TG 18:2_36:3

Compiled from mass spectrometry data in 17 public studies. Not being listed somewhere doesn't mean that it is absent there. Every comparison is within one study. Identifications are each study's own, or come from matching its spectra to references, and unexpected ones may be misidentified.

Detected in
- blood plasma (Homo sapiens) [4 studies]
- liver (Mus musculus) [2 studies]
- blood serum (Bos taurus) [1 study]
- blood serum (Homo sapiens) [1 study]
- umbilical cord blood plasma (Homo sapiens) [1 study]
- MCF-7 cells (Homo sapiens) [1 study]
- T-47D cells (Homo sapiens) [1 study]
- feces (Homo sapiens) [1 study]
- A549 cells (Homo sapiens) [1 study]
- liver tumor (Mus musculus) [1 study]
- blood plasma (Mus musculus) [1 study]
- white adipose tissue (Myotis lucifugus) [1 study]
- liver (Rattus norvegicus) [1 study]

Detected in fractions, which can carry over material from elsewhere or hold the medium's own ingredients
- SH-SY5Y cells, endolysosomes (Homo sapiens) [1 study]

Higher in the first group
- doxycycline vs no doxycycline, luciferase construct [human A549 lung cancer cells with doxycycline-inducible NRF2 shRNA and rescue construct]: 1.6x (n=4)
- long-chain triglyceride ketogenic diet vs control diet [plasma of mice bearing A375 human melanoma xenografts]: 2.9x (n=11)
- LCT-MCT ketogenic diet vs control diet [plasma of mice bearing A375 human melanoma xenografts]: 2.9x (n=10)
- long-chain triglyceride ketogenic diet vs control diet [plasma of mice bearing WM3000 human melanoma xenografts]: 3.5x (n=12)
- LCT-MCT ketogenic diet vs control diet [plasma of mice bearing WM3000 human melanoma xenografts]: 3.5x (n=12); this study has 2 more such comparisons
- TLR2 ligand (48 h) vs no ligand, both preloaded with acetylated LDL [bone marrow-derived macrophages from male C57BL/6J mice]: 1.9x (n=4)
- TLR3 ligand (48 h) vs no ligand, both preloaded with acetylated LDL [bone marrow-derived macrophages from male C57BL/6J mice]: 5.6x (n=4)
- TLR4 ligand (48 h) vs no ligand, both preloaded with acetylated LDL [bone marrow-derived macrophages from male C57BL/6J mice]: 17x (n=4)
- TLR7 ligand (48 h) vs no ligand, both preloaded with acetylated LDL [bone marrow-derived macrophages from male C57BL/6J mice]: 13x (n=4)
- TLR9 ligand (48 h) vs no ligand, both preloaded with acetylated LDL [bone marrow-derived macrophages from male C57BL/6J mice]: 2.6x (n=4)
- giredestrant (1 nM, 7 days) vs DMSO [human MCF-7 breast cancer cells]: 2.3x (n=4)
- palbociclib (200 nM, 7 days) vs DMSO [human MCF-7 breast cancer cells]: 1.8x (n=4)
- giredestrant plus palbociclib (7 days) vs DMSO [human MCF-7 breast cancer cells]: 7.5x (n=4)
- giredestrant plus palbociclib (7 days) vs DMSO [human T-47D breast cancer cells]: 1.6x (n=4)